Title: Mus musculus Gabrb2 – Gamma-aminobutyric acid receptor subunit beta-2

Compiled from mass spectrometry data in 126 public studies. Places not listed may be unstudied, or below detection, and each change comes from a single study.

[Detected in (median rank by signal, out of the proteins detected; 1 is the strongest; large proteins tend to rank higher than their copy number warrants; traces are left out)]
- forearm bone | rank 910 of 6400 (1 study)
- thalamus | rank 1400 of 8800 (1 study)
- cerebellum | rank 1300 of 6000 (7 studies, 720 to 1400)
- cerebral cortex | rank 1300 of 4800 (12 studies, middle half 1000 to 1700)
- hypothalamus | rank 1500 of 6200 (6 studies, 530 to 4200)
- frontal cortex | rank 1500 of 5400 (2 studies, 1100 to 1800)
- olfactory bulb | rank 1500 of 4800 (2 studies, 1200 to 1700)
- cultured hippocampal neurons | rank 1500 of 4400 (1 study)
- cortex | rank 1400 of 4200 (3 studies, 860 to 2200)
- brain | rank 1700 of 5800 (35 studies, middle half 1200 to 2100)
- hippocampus | rank 1700 of 5000 (28 studies, middle half 1300 to 2100)
- prefrontal cortex | rank 1800 of 5600 (4 studies, 1400 to 2600)
- nucleus accumbens | rank 2100 of 5400 (1 study)
- corpus callosum | rank 2100 of 5100 (2 studies, 1400 to 2800)
- hippocampal CA pyramidal cell layer | rank 1900 of 3800 (1 study)
- striatum | rank 2500 of 6100 (6 studies, 1300 to 4200)
- cortical neurons | rank 3200 of 8600 (1 study)
- dentate gyrus | rank 2400 of 4700 (1 study)
- forebrain excitatory neurons | rank 2400 of 4700 (1 study)
- dentate gyrus granule cell layer | rank 2200 of 3700 (1 study)
- retina | rank 3100 of 6700 (4 studies, 1500 to 3600)
- primary neurons | rank 4700 of 9200 (1 study)
- hippocampal neurons | rank 4600 of 8000 (1 study)
- brain endothelial cells | rank 4500 of 7200 (1 study)

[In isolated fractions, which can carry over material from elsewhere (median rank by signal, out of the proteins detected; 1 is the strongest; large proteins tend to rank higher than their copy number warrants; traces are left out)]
- brain, extracellular vesicles | rank 330 of 2100 (3 studies, 210 to 380)
- forebrain, integral membranes | rank 450 of 1900 (1 study)
- cerebellum, synaptic membranes | rank 600 of 3000 (1 study)
- striatum, synaptic membranes | rank 670 of 2700 (2 studies, 480 to 860)
- inferior colliculus, synaptosome-enriched P2 fraction | rank 930 of 4700 (1 study)
- cerebral cortex, synaptoneurosomes | rank 1400 of 8600 (1 study)
- cerebral cortex, synaptosomes | rank 1200 of 6400 (2 studies, 1100 to 1300)
- hippocampus, synaptosomes | rank 1400 of 6400 (2 studies, 1300 to 1600)
- striatum, synaptosomes | rank 1600 of 7800 (1 study)

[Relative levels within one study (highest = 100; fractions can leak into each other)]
- brain 100, liver 11, kidney 10
- brain 100, kidney 10, liver 10
- dorsal spinal cord 100
- cerebellum 100, tectum 69, frontal cortex 60, olfactory bulb 49, down to septum 30

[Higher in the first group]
- brain of C57BL/6J mice; 4 weeks vs 1 week of age: 3.6x (n=9)
- polysome fraction from neocortex of CD-1 mice; E17 vs E15.5: 2.7x (n=3)

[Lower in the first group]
- corpus callosum of mice; lysolecithin lesion at 7 dpi vs no injection: 1.5x (n=4)

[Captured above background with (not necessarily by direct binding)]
- streptavidin pull-downs of biotinylated proteins from isolated cortical blood vessels of adult mice with astrocyte-specific AAV expression; astrocyte TurboID endfoot pull-down vs tdTomato control pull-down, both PBS-injected: 3.4x (n=3)
- streptavidin pull-downs of biotinylated proteins from isolated cortical blood vessels of adult mice with astrocyte-specific AAV expression; astrocyte TurboID endfoot pull-down vs tdTomato control pull-down, both LPS-injected: 6.8x (n=3)
- biotinylated proteins captured from hippocampal CA1 pyramidal neurons of mice; PSD95 intrabody-TurboID vs control TurboID, AppNL-G-F mice, 1 month: 2.3x (n=4)
- biotinylated proteins captured from hippocampal CA1 pyramidal neurons of mice; PSD95 intrabody-TurboID vs control TurboID, wild-type mice, 6 months: 3x (n=4)
- biotinylated proteins captured from hippocampal CA1 pyramidal neurons of mice; PSD95 intrabody-TurboID vs control TurboID, AppNL-G-F mice, 6 months: 2.5x (n=4)
- biotinylated proteins captured from hippocampal CA1 of mice; PSD95-TurboID in stratum oriens vs control TurboID: 2.3x (n=4)
- immunoprecipitates from mouse hippocampus extract; anti-α1 IP vs anti-Gria2/3 control IP: 190x (n=4)
- immunoprecipitates from mouse hippocampus extract; anti-α5 IP vs anti-Gria2/3 control IP: 21x (n=4)
- immunoprecipitates from mouse hippocampus extract; anti-Neuroligin 2 IP vs anti-Gria2/3 control IP: 13x (n=4)
- immunoprecipitates from mouse olfactory bulb extract; anti-α1 IP vs anti-Gria2/3 control IP: 310x (n=4)
- immunoprecipitates from mouse olfactory bulb extract; anti-α5 IP vs anti-Gria2/3 control IP: 5x (n=4)
- immunoprecipitates from mouse olfactory bulb extract; anti-Neuroligin 2 IP vs anti-Gria2/3 control IP: 55x (n=4)

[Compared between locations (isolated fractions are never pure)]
- Mus musculus; brain capillary fraction vs whole brain lysate: 2.4x lower (n=4)
- Mus musculus; isolated brain endothelial cells vs full brain tissue: quantified only in Full brain (n=4)
- Mus musculus synaptic membranes; cerebellum vs hippocampus, males: 1.6x higher (n=4)
- Mus musculus; cerebellum vs frontal cortex: 1.5x higher (n=8)
- Mus musculus; dorsal spinal cord vs dorsal root ganglia: quantified only in Spinal cord (n=6)
- Mus musculus; kidney vs brain: 11x lower (n=2)
- Mus musculus; kidney vs brain: 10x lower (n=2)
- Mus musculus; liver vs brain: 8.7x lower (n=2)
- Mus musculus; liver vs brain: 10x lower (n=2)

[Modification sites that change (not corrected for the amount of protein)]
- S450 phosphorylation (P63137): hippocampus of adult male C57BL/6N mice; pilocarpine-induced status epilepticus vs mock treatment, both 4 h after, diazepam given to both: 1.9x lower (n=4)
- S472 phosphorylation (P63137): cultured hippocampal neurons from mouse embryos (DIV21); high KCl (56 mM, 5 min) vs low KCl (5.6 mM, 5 min): 1.9x higher (n=4)